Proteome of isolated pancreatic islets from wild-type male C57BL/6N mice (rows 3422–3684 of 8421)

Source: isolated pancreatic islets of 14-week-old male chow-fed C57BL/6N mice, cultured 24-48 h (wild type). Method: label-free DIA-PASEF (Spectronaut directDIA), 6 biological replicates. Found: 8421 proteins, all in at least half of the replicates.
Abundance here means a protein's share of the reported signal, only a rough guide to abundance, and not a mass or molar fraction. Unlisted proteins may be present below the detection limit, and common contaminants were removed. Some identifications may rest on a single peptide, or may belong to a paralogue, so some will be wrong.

| rank | gene | description | amount (ppm) | seen in |
| --- | --- | --- | --- | --- |
| 3422 | Zdhhc5 | Palmitoyltransferase ZDHHC5 | 39 | 6/6 |
| 3423 | Arhgap17 | Rho GTPase-activating protein 17 | 39 | 6/6 |
| 3424 | Lonp2 | Lon protease homolog 2, peroxisomal | 39 | 6/6 |
| 3425 | Rfc2 | Replication factor C subunit 2 | 39 | 6/6 |
| 3426 | Snx15 | Sorting nexin-15 | 39 | 6/6 |
| 3427 | Txnl4a | Thioredoxin-like protein 4A | 39 | 6/6 |
| 3428 | Zdhhc20 | Palmitoyltransferase ZDHHC20 | 39 | 6/6 |
| 3429 | Wasf2 | Actin-binding protein WASF2 | 39 | 6/6 |
| 3430 | Toe1 | Target of EGR1 protein 1 | 39 | 6/6 |
| 3431 | Slc25a10 | Mitochondrial dicarboxylate carrier | 39 | 6/6 |
| 3432 | Glce | D-glucuronyl C5-epimerase | 39 | 6/6 |
| 3433 | Ppp2r5c | Serine/threonine-protein phosphatase 2A 56 kDa regulatory subunit gamma isoform | 39 | 6/6 |
| 3434 | Cdc42bpa | Serine/threonine-protein kinase MRCK alpha | 39 | 6/6 |
| 3435 | Pin4 | Peptidyl-prolyl cis-trans isomerase NIMA-interacting 4 | 39 | 6/6 |
| 3436 | Eef1e1 | Eukaryotic translation elongation factor 1 epsilon-1 | 39 | 6/6 |
| 3437 | Uros | Uroporphyrinogen-III synthase | 39 | 6/6 |
| 3438 | Cryzl1 | Quinone oxidoreductase-like protein 1 | 39 | 6/6 |
| 3439 | Rpap3 | RNA polymerase II-associated protein 3 | 39 | 6/6 |
| 3440 | Mpv17 | Mitochondrial inner membrane protein Mpv17 | 39 | 6/6 |
| 3441 | Espl1 | Separin | 39 | 4/6 |
| 3442 | Poglut1 | Protein O-glucosyltransferase 1 | 39 | 6/6 |
| 3443 | Gnl3 | Guanine nucleotide-binding protein-like 3 | 39 | 6/6 |
| 3444 | Abr | Active breakpoint cluster region-related protein | 39 | 6/6 |
| 3445 | Slc35a2 | UDP-galactose translocator | 39 | 6/6 |
| 3446 | Dcun1d1 | DCN1-like protein 1 | 39 | 6/6 |
| 3447 | Rnf114 | E3 ubiquitin-protein ligase RNF114 | 39 | 6/6 |
| 3448 | Wnt4 | Protein Wnt-4 | 39 | 6/6 |
| 3449 | Dnm3 | Dynamin-3 | 39 | 6/6 |
| 3450 | B4gat1 | Beta-1,4-glucuronyltransferase 1 | 39 | 6/6 |
| 3451 | Rcor1 | REST corepressor 1 | 39 | 6/6 |
| 3452 | Clstn1 | Calsyntenin-1 | 39 | 6/6 |
| 3453 | Bin1 | Myc box-dependent-interacting protein 1 | 39 | 6/6 |
| 3454 | Spag7 | Sperm-associated antigen 7 | 39 | 6/6 |
| 3455 | Med29 | Mediator of RNA polymerase II transcription subunit 29 | 38 | 6/6 |
| 3456 | Shfl | Shiftless antiviral inhibitor of ribosomal frameshifting protein homolog | 38 | 6/6 |
| 3457 | Fitm2 | Acyl-coenzyme A diphosphatase FITM2 | 38 | 6/6 |
| 3458 | Septin10 | Septin-10 | 38 | 6/6 |
| 3459 | Ecsit | Evolutionarily conserved signaling intermediate in Toll pathway, mitochondrial | 38 | 6/6 |
| 3460 | Znrf2 | E3 ubiquitin-protein ligase ZNRF2 | 38 | 6/6 |
| 3461 | Ksr1 | Kinase suppressor of Ras 1 | 38 | 5/6 |
| 3462 | Arl6ip1 | ADP-ribosylation factor-like protein 6-interacting protein 1 | 38 | 6/6 |
| 3463 | Lama2 | Laminin subunit alpha-2 | 38 | 6/6 |
| 3464 | Sugp1 | SURP and G-patch domain-containing protein 1 | 38 | 6/6 |
| 3465 | Flot2 | Flotillin-2 | 38 | 6/6 |
| 3466 | Dip2b | Disco-interacting protein 2 homolog B | 38 | 6/6 |
| 3467 | Ifih1 | Interferon-induced helicase C domain-containing protein 1 | 38 | 6/6 |
| 3468 | Cdkn1b | Cyclin-dependent kinase inhibitor 1B | 38 | 6/6 |
| 3469 | Ldah | Lipid droplet-associated hydrolase | 38 | 6/6 |
| 3470 | Tgoln1 | Trans-Golgi network integral membrane protein 1 | 38 | 6/6 |
| 3471 | Ggact | Gamma-glutamylaminecyclotransferase | 38 | 6/6 |
| 3472 | Mipep | Mitochondrial intermediate peptidase | 38 | 6/6 |
| 3473 | Chm | Rab proteins geranylgeranyltransferase component A 1 | 38 | 6/6 |
| 3474 | Cux1 | Protein CASP | 38 | 6/6 |
| 3475 | Trappc9 | Trafficking protein particle complex subunit 9 | 38 | 6/6 |
| 3476 | Tom1l1 | TOM1-like protein 1 | 38 | 6/6 |
| 3477 | Htra2 | Serine protease HTRA2, mitochondrial | 38 | 6/6 |
| 3478 | Gdf15 | Growth/differentiation factor 15 | 38 | 6/6 |
| 3479 | Anks1a | Ankyrin repeat and SAM domain-containing protein 1A | 38 | 6/6 |
| 3480 | Rab25 | Ras-related protein Rab-25 | 38 | 6/6 |
| 3481 | Entpd2 | Ectonucleoside triphosphate diphosphohydrolase 2 | 38 | 6/6 |
| 3482 | Faim | Fas apoptotic inhibitory molecule 1 | 38 | 6/6 |
| 3483 | Rcn3 | Reticulocalbin-3 | 38 | 6/6 |
| 3484 | Sbds | Ribosome maturation protein SBDS | 38 | 6/6 |
| 3485 | Zc3h11a | Zinc finger CCCH domain-containing protein 11A | 38 | 6/6 |
| 3486 | Frg1 | Protein FRG1 | 38 | 6/6 |
| 3487 | Fam83h | Protein FAM83H | 38 | 6/6 |
| 3488 | Eif2ak3 | Eukaryotic translation initiation factor 2-alpha kinase 3 | 38 | 6/6 |
| 3489 | Mrpl16 | Large ribosomal subunit protein uL16m | 38 | 6/6 |
| 3490 | Ech1 | Delta(3,5)-Delta(2,4)-dienoyl-CoA isomerase, mitochondrial | 38 | 6/6 |
| 3491 | Myo5b | Unconventional myosin-Vb | 38 | 6/6 |
| 3492 | Nmt2 | Glycylpeptide N-tetradecanoyltransferase 2 | 38 | 6/6 |
| 3493 | Sdk2 | Protein sidekick-2 | 38 | 6/6 |
| 3494 | Nup37 | Nucleoporin Nup37 | 38 | 6/6 |
| 3495 | Sts | Steryl-sulfatase | 38 | 6/6 |
| 3496 | Ackr1 | Atypical chemokine receptor 1 | 38 | 6/6 |
| 3497 | Nudt10/Nudt11 | Diphosphoinositol polyphosphate phosphohydrolase 3-alpha | 38 | 6/6 |
| 3498 | Acot9 | Acyl-coenzyme A thioesterase 9, mitochondrial | 38 | 6/6 |
| 3499 | Lrrc40 | Leucine-rich repeat-containing protein 40 | 38 | 6/6 |
| 3500 | Chst11 | Carbohydrate sulfotransferase 11 | 37 | 6/6 |
| 3501 | Dnajc30 | DnaJ homolog subfamily C member 30, mitochondrial | 37 | 6/6 |
| 3502 | Pdpr | Pyruvate dehydrogenase phosphatase regulatory subunit, mitochondrial | 37 | 6/6 |
| 3503 | Ulk2 | Serine/threonine-protein kinase ULK2 | 37 | 6/6 |
| 3504 | Armcx2 | Armadillo repeat-containing X-linked protein 2 | 37 | 6/6 |
| 3505 | Clcc1 | Chloride channel CLIC-like protein 1 | 37 | 6/6 |
| 3506 | Ppp2cb | Serine/threonine-protein phosphatase 2A catalytic subunit beta isoform | 37 | 6/6 |
| 3507 | Zdhhc2 | Palmitoyltransferase ZDHHC2 | 37 | 6/6 |
| 3508 | Iqcb1 | IQ calmodulin-binding motif-containing protein 1 | 37 | 6/6 |
| 3509 | Sytl5 | Synaptotagmin-like protein 5 | 37 | 6/6 |
| 3510 | Tbk1 | Serine/threonine-protein kinase TBK1 | 37 | 6/6 |
| 3511 | Emc10 | ER membrane protein complex subunit 10 | 37 | 6/6 |
| 3512 | Ctnnbl1 | Beta-catenin-like protein 1 | 37 | 6/6 |
| 3513 | Vwde | von Willebrand factor D and EGF domain-containing protein | 37 | 6/6 |
| 3514 | B3galt6 | Beta-1,3-galactosyltransferase 6 | 37 | 6/6 |
| 3515 | Coro2b | Coronin-2B | 37 | 6/6 |
| 3516 | Scrn3 | Secernin-3 | 37 | 6/6 |
| 3517 | Ifi30 | Gamma-interferon-inducible lysosomal thiol reductase | 37 | 6/6 |
| 3518 | Cryab | Alpha-crystallin B chain | 37 | 6/6 |
| 3519 | Q8C3W1 | Uncharacterized protein C1orf198 homolog | 37 | 6/6 |
| 3520 | Ube2d3 | Ubiquitin-conjugating enzyme E2 D3 | 37 | 6/6 |
| 3521 | Hk1 | Hexokinase-1 | 37 | 6/6 |
| 3522 | Pdrg1 | p53 and DNA damage-regulated protein 1 | 37 | 4/6 |
| 3523 | Cpox | Oxygen-dependent coproporphyrinogen-III oxidase, mitochondrial | 37 | 6/6 |
| 3524 | Pon2 | Serum paraoxonase/arylesterase 2 | 37 | 6/6 |
| 3525 | Hap1 | Huntingtin-associated protein 1 | 37 | 6/6 |
| 3526 | Phldb2 | Pleckstrin homology-like domain family B member 2 | 37 | 6/6 |
| 3527 | Ints14 | Integrator complex subunit 14 | 37 | 6/6 |
| 3528 | Csk | Tyrosine-protein kinase CSK | 37 | 6/6 |
| 3529 | Kif2a | Kinesin-like protein KIF2A | 37 | 6/6 |
| 3530 | Kiaa0319l | Dyslexia-associated protein KIAA0319-like protein | 37 | 6/6 |
| 3531 | Gatad2a | Transcriptional repressor p66 alpha | 37 | 6/6 |
| 3532 | Fam162a | Protein FAM162A | 37 | 6/6 |
| 3533 | Dsg2 | Desmoglein-2 | 37 | 6/6 |
| 3534 | Ap2s1 | AP-2 complex subunit sigma | 37 | 6/6 |
| 3535 | Virma | Protein virilizer homolog | 37 | 6/6 |
| 3536 | Gc | Vitamin D-binding protein | 37 | 6/6 |
| 3537 | Ube2z | Ubiquitin-conjugating enzyme E2 Z | 37 | 6/6 |
| 3538 | Sft2d2 | Vesicle transport protein SFT2B | 37 | 6/6 |
| 3539 | Chmp1b1 | Charged multivesicular body protein 1B1 | 37 | 6/6 |
| 3540 | Bcl10 | B-cell lymphoma/leukemia 10 | 37 | 6/6 |
| 3541 | Plcg2 | 1-phosphatidylinositol 4,5-bisphosphate phosphodiesterase gamma-2 | 37 | 6/6 |
| 3542 | Txnrd2 | Thioredoxin reductase 2, mitochondrial | 37 | 6/6 |
| 3543 | Med22 | Mediator of RNA polymerase II transcription subunit 22 | 37 | 6/6 |
| 3544 | Shoc2 | Leucine-rich repeat protein SHOC-2 | 37 | 6/6 |
| 3545 | Ppp2r5b | Serine/threonine-protein phosphatase 2A 56 kDa regulatory subunit beta isoform | 37 | 6/6 |
| 3546 | Phip | PH-interacting protein | 37 | 6/6 |
| 3547 | Pdpk1 | 3-phosphoinositide-dependent protein kinase 1 | 37 | 6/6 |
| 3548 | Psmb9 | Proteasome subunit beta type-9 | 37 | 6/6 |
| 3549 | Prpf31 | U4/U6 small nuclear ribonucleoprotein Prp31 | 37 | 6/6 |
| 3550 | Smim8 | Small integral membrane protein 8 | 37 | 6/6 |
| 3551 | Pdk2 | [Pyruvate dehydrogenase (acetyl-transferring)] kinase isozyme 2, mitochondrial | 37 | 6/6 |
| 3552 | Zfyve1 | Zinc finger FYVE domain-containing protein 1 | 37 | 6/6 |
| 3553 | Mta3 | Metastasis-associated protein MTA3 | 37 | 6/6 |
| 3554 | Xpo5 | Exportin-5 | 37 | 6/6 |
| 3555 | Csnk1a1 | Casein kinase I isoform alpha | 37 | 6/6 |
| 3556 | Ptp4a2 | Protein tyrosine phosphatase type IVA 2 | 37 | 6/6 |
| 3557 | Mrpl49 | Large ribosomal subunit protein mL49 | 37 | 6/6 |
| 3558 | Commd9 | COMM domain-containing protein 9 | 37 | 6/6 |
| 3559 | Chst12 | Carbohydrate sulfotransferase 12 | 37 | 6/6 |
| 3560 | Cnbp | CCHC-type zinc finger nucleic acid binding protein | 37 | 6/6 |
| 3561 | Rbmx | RNA-binding motif protein, X chromosome | 37 | 6/6 |
| 3562 | Dusp23 | Dual specificity protein phosphatase 23 | 37 | 6/6 |
| 3563 | Tmem35a | Novel acetylcholine receptor chaperone | 37 | 5/6 |
| 3564 | Itih1 | Inter-alpha-trypsin inhibitor heavy chain H1 | 37 | 6/6 |
| 3565 | Bcs1l | Mitochondrial chaperone BCS1 | 37 | 6/6 |
| 3566 | Kif16b | Kinesin-like protein KIF16B | 36 | 6/6 |
| 3567 | Ankrd44 | Serine/threonine-protein phosphatase 6 regulatory ankyrin repeat subunit B | 36 | 6/6 |
| 3568 | Scyl3 | Protein-associating with the carboxyl-terminal domain of ezrin | 36 | 6/6 |
| 3569 | Cfdp1 | Craniofacial development protein 1 | 36 | 6/6 |
| 3570 | Coq5 | 2-methoxy-6-polyprenyl-1,4-benzoquinol methylase, mitochondrial | 36 | 6/6 |
| 3571 | Mtatp6 | ATP synthase F(0) complex subunit a | 36 | 6/6 |
| 3572 | Stk24 | Serine/threonine-protein kinase 24 | 36 | 6/6 |
| 3573 | Hdac1 | Histone deacetylase 1 | 36 | 6/6 |
| 3574 | Lrp11 | Low-density lipoprotein receptor-related protein 11 | 36 | 6/6 |
| 3575 | Rdh14 | Retinol dehydrogenase 14 | 36 | 6/6 |
| 3576 | Ctnnd2 | Catenin delta-2 | 36 | 6/6 |
| 3577 | Zranb2 | Zinc finger Ran-binding domain-containing protein 2 | 36 | 6/6 |
| 3578 | Fhip2a | FHF complex subunit HOOK interacting protein 2A | 36 | 6/6 |
| 3579 | Nedd4l | E3 ubiquitin-protein ligase NEDD4-like | 36 | 6/6 |
| 3580 | Dis3l2 | DIS3-like exonuclease 2 | 36 | 6/6 |
| 3581 | Mindy2 | Ubiquitin carboxyl-terminal hydrolase MINDY-2 | 36 | 6/6 |
| 3582 | Ccdc110 | Coiled-coil domain-containing protein 110 | 36 | 6/6 |
| 3583 | Ube4b | Ubiquitin conjugation factor E4 B | 36 | 6/6 |
| 3584 | Nup88 | Nuclear pore complex protein Nup88 | 36 | 6/6 |
| 3585 | Pip4p1 | Type 1 phosphatidylinositol 4,5-bisphosphate 4-phosphatase | 36 | 6/6 |
| 3586 | Mrpl57 | Large ribosomal subunit protein mL63 | 36 | 6/6 |
| 3587 | Trmt10c | tRNA methyltransferase 10 homolog C | 36 | 6/6 |
| 3588 | Plaat3 | Phospholipase A and acyltransferase 3 | 36 | 5/6 |
| 3589 | Zzef1 | Zinc finger ZZ-type and EF-hand domain-containing protein 1 | 36 | 6/6 |
| 3590 | Fam136a | Protein FAM136A | 36 | 6/6 |
| 3591 | Heatr5a | HEAT repeat-containing protein 5A | 36 | 6/6 |
| 3592 | Commd6 | COMM domain-containing protein 6 | 36 | 6/6 |
| 3593 | Ace2 | Angiotensin-converting enzyme 2 | 36 | 6/6 |
| 3594 | Pcyt1a | Choline-phosphate cytidylyltransferase A | 36 | 6/6 |
| 3595 | Pdgfrl | Platelet-derived growth factor receptor-like protein | 36 | 6/6 |
| 3596 | Akap8l | A-kinase anchor protein 8-like | 36 | 6/6 |
| 3597 | Reps2 | RalBP1-associated Eps domain-containing protein 2 | 36 | 6/6 |
| 3598 | Cask | Peripheral plasma membrane protein CASK | 36 | 6/6 |
| 3599 | Rab4a | Ras-related protein Rab-4A | 36 | 6/6 |
| 3600 | Cep131 | Centrosomal protein of 131 kDa | 36 | 6/6 |
| 3601 | Twf2 | Twinfilin-2 | 36 | 6/6 |
| 3602 | Ndufaf4 | NADH dehydrogenase [ubiquinone] 1 alpha subcomplex assembly factor 4 | 36 | 6/6 |
| 3603 | Itga6 | Integrin alpha-6 | 36 | 6/6 |
| 3604 | Arl15 | ADP-ribosylation factor-like protein 15 | 36 | 6/6 |
| 3605 | Stag2 | Cohesin subunit SA-2 | 36 | 6/6 |
| 3606 | Cdc42bpg | Serine/threonine-protein kinase MRCK gamma | 36 | 6/6 |
| 3607 | Tmem115 | Transmembrane protein 115 | 36 | 6/6 |
| 3608 | Nkx2-2 | Homeobox protein Nkx-2.2 | 36 | 6/6 |
| 3609 | Col6a2 | Collagen alpha-2(VI) chain | 36 | 6/6 |
| 3610 | Snf8 | Vacuolar-sorting protein SNF8 | 36 | 6/6 |
| 3611 | Epm2aip1 | EPM2A-interacting protein 1 | 36 | 6/6 |
| 3612 | Zcchc10 | Zinc finger CCHC domain-containing protein 10 | 36 | 6/6 |
| 3613 | Msrb2 | Methionine-R-sulfoxide reductase B2, mitochondrial | 36 | 6/6 |
| 3614 | Pdcd11 | Protein RRP5 homolog | 36 | 6/6 |
| 3615 | Hgh1 | Protein HGH1 homolog | 36 | 6/6 |
| 3616 | Ddx3y | ATP-dependent RNA helicase DDX3Y | 36 | 6/6 |
| 3617 | Mbd2 | Methyl-CpG-binding domain protein 2 | 36 | 6/6 |
| 3618 | Apc | Adenomatous polyposis coli protein | 36 | 6/6 |
| 3619 | Hmgb3 | High mobility group protein B3 | 36 | 6/6 |
| 3620 | App | Amyloid-beta precursor protein | 36 | 6/6 |
| 3621 | Pecr | Peroxisomal trans-2-enoyl-CoA reductase | 36 | 6/6 |
| 3622 | Eif2b1 | Translation initiation factor eIF2B subunit alpha | 36 | 6/6 |
| 3623 | Pex5l | PEX5-related protein | 36 | 6/6 |
| 3624 | Efemp2 | EGF-containing fibulin-like extracellular matrix protein 2 | 36 | 6/6 |
| 3625 | Nfkb2 | Nuclear factor NF-kappa-B p100 subunit | 36 | 6/6 |
| 3626 | Cdc40 | Pre-mRNA-processing factor 17 | 36 | 6/6 |
| 3627 | Aqr | RNA helicase aquarius | 36 | 6/6 |
| 3628 | Manbal | Protein MANBAL | 36 | 6/6 |
| 3629 | Dop1b | Protein DOP1B | 35 | 6/6 |
| 3630 | Evpl | Envoplakin | 35 | 6/6 |
| 3631 | Lmtk2 | Serine/threonine-protein kinase LMTK2 | 35 | 6/6 |
| 3632 | Tbc1d5 | TBC1 domain family member 5 | 35 | 6/6 |
| 3633 | Nsd3 | Histone-lysine N-methyltransferase NSD3 | 35 | 6/6 |
| 3634 | Vps37c | Vacuolar protein sorting-associated protein 37C | 35 | 6/6 |
| 3635 | Snx18 | Sorting nexin-18 | 35 | 6/6 |
| 3636 | Cwc22 | Pre-mRNA-splicing factor CWC22 homolog | 35 | 6/6 |
| 3637 | Rtn1 | Reticulon-1 | 35 | 6/6 |
| 3638 | Pls3 | Plastin-3 | 35 | 6/6 |
| 3639 | Apbb1 | Amyloid beta precursor protein binding family B member 1 | 35 | 6/6 |
| 3640 | Mpst | 3-mercaptopyruvate sulfurtransferase | 35 | 6/6 |
| 3641 | Eif5a2 | Eukaryotic translation initiation factor 5A-2 | 35 | 6/6 |
| 3642 | Sptlc2 | Serine palmitoyltransferase 2 | 35 | 6/6 |
| 3643 | Slc35b4 | Nucleotide sugar transporter SLC35B4 | 35 | 6/6 |
| 3644 | Syf2 | Pre-mRNA-splicing factor SYF2 | 35 | 6/6 |
| 3645 | Wtap | Pre-mRNA-splicing regulator WTAP | 35 | 6/6 |
| 3646 | Mettl16 | RNA N(6)-adenosine-methyltransferase METTL16 | 35 | 6/6 |
| 3647 | Rcc1 | Regulator of chromosome condensation | 35 | 6/6 |
| 3648 | Bri3bp | BRI3-binding protein | 35 | 6/6 |
| 3649 | Stambp | STAM-binding protein | 35 | 6/6 |
| 3650 | Xpnpep3 | Xaa-Pro aminopeptidase 3 | 35 | 6/6 |
| 3651 | Pdzd8 | PDZ domain-containing protein 8 | 35 | 6/6 |
| 3652 | Lrch3 | DISP complex protein LRCH3 | 35 | 6/6 |
| 3653 | Smndc1 | Survival of motor neuron-related-splicing factor 30 | 35 | 6/6 |
| 3654 | Scyl2 | SCY1-like protein 2 | 35 | 6/6 |
| 3655 | Sema4b | Semaphorin-4B | 35 | 6/6 |
| 3656 | Lypla1 | Acyl-protein thioesterase 1 | 35 | 6/6 |
| 3657 | Heatr3 | HEAT repeat-containing protein 3 | 35 | 6/6 |
| 3658 | Ppp3r1 | Calcineurin subunit B type 1 | 35 | 6/6 |
| 3659 | Ptges2 | Prostaglandin E synthase 2 | 35 | 6/6 |
| 3660 | Praf2 | PRA1 family protein 2 | 35 | 6/6 |
| 3661 | Mrps22 | Small ribosomal subunit protein mS22 | 35 | 6/6 |
| 3662 | Tecpr1 | Tectonin beta-propeller repeat-containing protein 1 | 35 | 6/6 |
| 3663 | Cd36 | Platelet glycoprotein 4 | 35 | 6/6 |
| 3664 | Gid8 | Glucose-induced degradation protein 8 homolog | 35 | 6/6 |
| 3665 | Mrpl47 | Large ribosomal subunit protein uL29m | 35 | 6/6 |
| 3666 | Tlcd1 | TLC domain-containing protein 1 | 35 | 6/6 |
| 3667 | Fn3krp | Ketosamine-3-kinase | 35 | 6/6 |
| 3668 | Arid1a | AT-rich interactive domain-containing protein 1A | 35 | 6/6 |
| 3669 | Riok2 | Serine/threonine-protein kinase RIO2 | 35 | 6/6 |
| 3670 | Aida | Axin interactor, dorsalization-associated protein | 35 | 6/6 |
| 3671 | Dnajc8 | DnaJ homolog subfamily C member 8 | 35 | 6/6 |
| 3672 | Mrpl46 | Large ribosomal subunit protein mL46 | 35 | 6/6 |
| 3673 | Syt5 | Synaptotagmin-5 | 35 | 6/6 |
| 3674 | Mfsd10 | Major facilitator superfamily domain-containing protein 10 | 35 | 6/6 |
| 3675 | Sgsm2 | Small G protein signaling modulator 2 | 35 | 6/6 |
| 3676 | Uxs1 | UDP-glucuronic acid decarboxylase 1 | 35 | 6/6 |
| 3677 | Cwf19l1 | CWF19-like protein 1 | 35 | 6/6 |
| 3678 | Pptc7 | Protein phosphatase PTC7 homolog | 35 | 6/6 |
| 3679 | Sh3pxd2a | SH3 and PX domain-containing protein 2A | 35 | 6/6 |
| 3680 | Rbm15 | RNA-binding protein 15 | 35 | 6/6 |
| 3681 | Arhgef7 | Rho guanine nucleotide exchange factor 7 | 35 | 6/6 |
| 3682 | Ptprj | Receptor-type tyrosine-protein phosphatase eta | 35 | 6/6 |
| 3683 | Rtf1 | RNA polymerase-associated protein RTF1 homolog | 35 | 6/6 |
| 3684 | Ppip5k1 | Inositol hexakisphosphate and diphosphoinositol-pentakisphosphate kinase 1 | 35 | 6/6 |